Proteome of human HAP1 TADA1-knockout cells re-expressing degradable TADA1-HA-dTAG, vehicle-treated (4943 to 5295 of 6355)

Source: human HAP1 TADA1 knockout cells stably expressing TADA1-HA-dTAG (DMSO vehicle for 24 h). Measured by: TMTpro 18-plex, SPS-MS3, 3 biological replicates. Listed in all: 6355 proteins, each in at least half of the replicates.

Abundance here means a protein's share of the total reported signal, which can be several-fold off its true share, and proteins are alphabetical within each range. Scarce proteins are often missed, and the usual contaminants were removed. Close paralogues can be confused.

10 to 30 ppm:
• AAMDC [Q9H7C9]
• ABHD11 [Q8NFV4]
• ABHD17B [Q5VST6]
• ACAD11 [Q709F0]
• ACADS [P16219]
• ACP2 [P11117]
• ADAT2 [Q7Z6V5]
• AFF1 [P51825]
• AGPAT1 [Q99943]
• AGRN [O00468]
• AIF1L [Q9BQI0]
• AKT3 [Q9Y243]
• ALG11 [Q2TAA5]
• ALKBH3 [Q96Q83]
• AMFR [Q9UKV5]
• ANAPC10 [Q9UM13]
• ANKRD50 [Q9ULJ7]
• ANKRD54 [Q6NXT1]
• ANO10 [Q9NW15]
• ANPEP [P15144]
• AP1G2 [O75843]
• AP1S2 [P56377]
• AP3M2 [P53677]
• AP3S2 [P59780]
• ARAF [P10398]
• ARFIP2 [P53365]
• ARHGAP10 [A1A4S6]
• ARHGAP18 [Q8N392]
• ARHGEF18 [Q6ZSZ5]
• ARMC9 [Q7Z3E5]
• ARMH3 [Q5T2E6]
• ARV1 [Q9H2C2]
• ASAP3 [Q8TDY4]
• ATG101 [Q9BSB4]
• ATM [Q13315]
• ATP13A3 [Q9H7F0]
• ATPAF2 [Q8N5M1]
• ATXN7L3B [Q96GX2]
• B4GALT3 [O60512]
• BAG1 [Q99933]
• BTBD1 [Q9H0C5]
• C16orf87 [Q6PH81]
• C18orf32 [Q8TCD1]
• C19orf25 [Q9UFG5]
• C1orf174 [Q8IYL3]
• C1orf50 [Q9BV19]
• C2CD5 [Q86YS7]
• C3orf38 [Q5JPI3]
• C4BPA [P04003]
• C7orf25 [Q9BPX7]
• CAMLG [P49069]
• CASP7 [P55210]
• CBL [P22681]
• CBR3 [O75828]
• CCDC32 [Q9BV29]
• CCNDBP1 [O95273]
• CD46 [P15529]
• CD99L2 [Q8TCZ2]
• CDCA7L [Q96GN5]
• CDKN2AIPNL [Q96HQ2]
• CDR2 [Q01850]
• CENPL [Q8N0S6]
• CENPU [Q71F23]
• CERS2 [Q96G23]
• CFAP97 [Q9P2B7]
• CHD9 [Q3L8U1]
• CMC1 [Q7Z7K0]
• CMTM6 [Q9NX76]
• COA1 [Q9GZY4]
• COA6 [Q5JTJ3]
• COMMD7 [Q86VX2]
• COX18 [Q8N8Q8]
• COX7A2 [P14406]
• CRTC2 [Q53ET0]
• CSNK1E [P49674]
• CUL7 [Q14999]
• CWF19L2 [Q2TBE0]
• CYB5R4 [Q7L1T6]
• DAB2IP [Q5VWQ8]
• DAP [P51397]
• DCAF11 [Q8TEB1]
• DCP1B [Q8IZD4]
• DCP2 [Q8IU60]
• DDX12P/DDX11L8/DDX11 [Q92771]
• DMXL1 [Q9Y485]
• DNAJC16 [Q9Y2G8]
• DPY30 [Q9C005]
• DYNC2LI1 [Q8TCX1]
• DYNLL2 [Q96FJ2]
• E2F4/E2F5 [Q16254]
• E4F1 [Q66K89]
• EBF3/EBF1/EBF4/… [Q9H4W6]
• EEF1AKMT1 [Q8WVE0]
• EFHD1 [Q9BUP0]
• EHBP1L1 [Q8N3D4]
• EIPR1 [Q53HC9]
• ELP6 [Q0PNE2]
• EML2 [O95834]
• ERCC5 [P28715]
• ERF [P50548]
• ERGIC2 [Q96RQ1]
• ESS2 [Q96DF8]
• EVL [Q9UI08]
• FAM210A [Q96ND0]
• FAM98C [Q17RN3]
• FDX1 [P10109]
• FDX2 [Q6P4F2]
• FEM1B [Q9UK73]
• FIRRM [Q9NSG2]
• FKBP14 [Q9NWM8]
• FLVCR1 [Q9Y5Y0]
• FNTB [P49356]
• FUNDC2 [Q9BWH2]
• GATAD1 [Q8WUU5]
• GNG2 [P59768]
• GNG5 [P63218]
• GOLPH3L [Q9H4A5]
• GOSR2 [O14653]
• GPATCH11 [Q8N954]
• GPR89B/GPR89A [P0CG08]
• GRIN2D [O15399]
• GRK6 [P43250]
• GRN [P28799]
• GTPBP8 [Q8N3Z3]
• HIF1AN [Q9NWT6]
• HPS6 [Q86YV9]
• HPSE [Q9Y251]
• HSDL1 [Q3SXM5]
• ID1 [P41134]
• IFT46 [Q9NQC8]
• IGFBP2 [P18065]
• INIP [Q9NRY2]
• ITPRID2 [P28290]
• JADE1 [Q6IE81]
• JPH1 [Q9HDC5]
• JUND [P17535]
• KAT2A/KAT2B [Q92830]
• KCTD10 [Q9H3F6]
• KDM5C [P41229]
• KHK [P50053]
• KIF5A [Q12840]
• KIF7 [Q2M1P5]
• KLHL22 [Q53GT1]
• KMT2D [O14686]
• LAMTOR5 [O43504]
• LARP1B [Q659C4]
• LATS1 [O95835]
• LDLRAP1 [Q5SW96]
• LENG1 [Q96BZ8]
• LGALS1 [P09382]
• LIN54 [Q6MZP7]
• LRRC14 [Q15048]
• LRRC8C [Q8TDW0]
• LYRM4 [Q9HD34]
• MAOA [P21397]
• MAP2K5 [Q13163]
• MAP3K4 [Q9Y6R4]
• MCEE [Q96PE7]
• MED31 [Q9Y3C7]
• METTL15 [A6NJ78]
• MFF [Q9GZY8]
• MICAL3 [Q7RTP6]
• MIDEAS [Q6PJG2]
• MIEN1 [Q9BRT3]
• MITD1 [Q8WV92]
• MLLT10 [P55197]
• MLX [Q9UH92]
• MMGT1 [Q8N4V1]
• MMS22L [Q6ZRQ5]
• MND1 [Q9BWT6]
• MRFAP1 [Q9Y605]
• MRGBP [Q9NV56]
• MRPL48 [Q96GC5]
• MRPL55 [Q7Z7F7]
• MRPS14 [O60783]
• MRPS33 [Q9Y291]
• MRTFB [Q9ULH7]
• MT-ND2/TXK [P03891]
• MTMR12 [Q9C0I1]
• MTMR6 [Q9Y217]
• MTRES1 [Q9P0P8]
• MXRA7 [P84157]
• NADSYN1 [Q6IA69]
• NANP [Q8TBE9]
• NAT14 [Q8WUY8]
• NCOA6 [Q14686]
• NCOR2 [Q9Y618]
• NDUFA3 [O95167]
• NDUFC1 [O43677]
• NET1 [Q7Z628]
• NFYA [P23511]
• NMT2 [O60551]
• NOP10 [Q9NPE3]
• NR2F2/NR2F1 [P24468]
• NRBP2 [Q9NSY0]
• NRF1 [Q16656]
• NRGN [Q92686]
• NUDT19 [A8MXV4]
• NUDT3 [O95989]
• NXT1 [Q9UKK6]
• OBSL1 [O75147]
• OPA3 [Q9H6K4]
• OPTN [Q96CV9]
• P3H4 [Q92791]
• PALM2AKAP2 [Q9Y2D5]
• PARD6B [Q9BYG5]
• PAXIP1 [Q6ZW49]
• PCCB [P05166]
• PCGF6 [Q9BYE7]
• PCIF1 [Q9H4Z3]
• PDCD7 [Q8N8D1]
• PHACTR4 [Q8IZ21]
• PHF21A [Q96BD5]
• PIAS4 [Q8N2W9]
• PIK3AP1 [Q6ZUJ8]
• PLA2G15 [Q8NCC3]
• PLCG2 [P16885]
• PLEKHG3 [A1L390]
• PLEKHO2 [Q8TD55]
• PNMA8A [Q86V59]
• PNPLA6 [Q8IY17]
• POFUT2 [Q9Y2G5]
• POGK [Q9P215]
• POLR2F [P61218]
• POP4 [O95707]
• PPP2CB [P62714]
• PRKAR2B [P31323]
• PRKCA [P17252]
• PRR36 [Q9H6K5]
• PTDSS2 [Q9BVG9]
• PTGR3 [Q8N4Q0]
• PTPMT1 [Q8WUK0]
• PTPRA [P18433]
• PUS3 [Q9BZE2]
• PUS7L [Q9H0K6]
• PXMP2 [Q9NR77]
• R3HDM4 [Q96D70]
• RAB11FIP5 [Q9BXF6]
• RAB31 [Q13636]
• RAD17 [O75943]
• RAD54L2 [Q9Y4B4]
• RAI1 [Q7Z5J4]
• RALB [P11234]
• RAMAC/RAMACL [Q9BTL3]
• RBFA [Q8N0V3]
• RBM4 [Q9BWF3]
• RCCD1 [A6NED2]
• RCOR2 [Q8IZ40]
• REEP2 [Q9BRK0]
• REXO1 [Q8N1G1]
• RFXAP [O00287]
• RHBDD2 [Q6NTF9]
• RHOC [P08134]
• RIPK2 [O43353]
• RNASEH1 [O60930]
• RNF113A [O15541]
• RNF123 [Q5XPI4]
• RNF41 [Q9H4P4]
• RPAP2 [Q8IXW5]
• RPUSD4 [Q96CM3]
• S100A11 [P31949]
• S100A6 [P06703]
• SCOC [Q9UIL1]
• SCRN3 [Q0VDG4]
• SECISBP2 [Q96T21]
• SELENOK [Q9Y6D0]
• SEMA6A [Q9H2E6]
• SERINC1 [Q9NRX5]
• SFT2D3 [Q587I9]
• SH3BGRL3 [Q9H299]
• SHARPIN [Q9H0F6]
• SKIL [P12757]
• SLC17A5 [Q9NRA2]
• SLC30A9 [Q6PML9]
• SLC31A1 [O15431]
• SLC35A3 [Q9Y2D2]
• SLC38A2 [Q96QD8]
• SLC7A2 [P52569]
• SLC7A3 [Q8WY07]
• SMCO4 [Q9NRQ5]
• SNAP47 [Q5SQN1]
• SNX15 [Q9NRS6]
• SNX30 [Q5VWJ9]
• SNX33 [Q8WV41]
• SPNS1 [Q9H2V7]
• SSBP3 [Q9BWW4]
• STAT2 [P52630]
• STK38 [Q15208]
• STX10 [O60499]
• STX2 [P32856]
• STX4 [Q12846]
• SUV39H2 [Q9H5I1]
• SYF2 [O95926]
• SYK [P43405]
• SYNGR2 [O43760]
• SYVN1 [Q86TM6]
• TADA3 [O75528]
• TAF1/TAF1L [P21675]
• TAF11 [Q15544]
• TAP1 [Q03518]
• TASOR [Q9UK61]
• TDRD3 [Q9H7E2]
• TEX30 [Q5JUR7]
• TFAP2C [Q92754]
• TGFBRAP1 [Q8WUH2]
• THAP4 [Q8WY91]
• TLK1 [Q9UKI8]
• TMEM131 [Q92545]
• TMEM135 [Q86UB9]
• TMEM167A [Q8TBQ9]
• TMEM9 [Q9P0T7]
• TNFRSF10A [O00220]
• TNIP1 [Q15025]
• TNRC18 [O15417]
• TOM1L1 [O75674]
• TOMM7 [Q9P0U1]
• TOR3A [Q9H497]
• TPP1 [O14773]
• TRABD [Q9H4I3]
• TRAPPC1 [Q9Y5R8]
• TRAPPC9 [Q96Q05]
• TRIM71 [Q2Q1W2]
• TRMT61A [Q96FX7]
• TSEN2 [Q8NCE0]
• TSPAN3 [O60637]
• TTC39C [Q8N584]
• TUBE1 [Q9UJT0]
• TYW1/TYW1B [Q9NV66]
• TYW3 [Q6IPR3]
• UBAP1 [Q9NZ09]
• UBE2E3 [Q969T4]
• ULK3 [Q6PHR2]
• UQCC6 [Q69YU5]
• VMA12 [Q8N511]
• VMA22 [Q96NT0]
• VTI1A [Q96AJ9]
• WDR7 [Q9Y4E6]
• WDR83 [Q9BRX9]
• WDSUB1 [Q8N9V3]
• WDTC1 [Q8N5D0]
• YIF1B [Q5BJH7]
• YY2 [O15391]
• ZBTB14 [O43829]
• ZC4H2 [Q9NQZ6]
• ZCCHC4 [Q9H5U6]
• ZCCHC7 [Q8N3Z6]
• ZFYVE16 [Q7Z3T8]
• ZMIZ1 [Q9ULJ6]
• ZNF30/ZNF461/ZFP82/… [P17039]
• ZNF428 [Q96B54]
• ZNF444 [Q8N0Y2]
• ZNF813 [Q6ZN06]
• ZNHIT6 [Q9NWK9]